Chlorocebus sabaeus GRWD1 Glutamate rich WD repeat containing 1

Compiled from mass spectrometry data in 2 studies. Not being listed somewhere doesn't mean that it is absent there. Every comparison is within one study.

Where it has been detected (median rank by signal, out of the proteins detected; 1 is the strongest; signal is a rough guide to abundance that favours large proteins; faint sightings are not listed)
  COS-7 cells [rank 1300 of 7900 (1 study)]
  Vero E6 cells (Chlorocebus sabaeus with Severe acute respiratory syndrome coronavirus 2) [rank 2500 of 6100 (1 study)]
  Vero E6 cells [rank 2600 of 6100 (1 study)]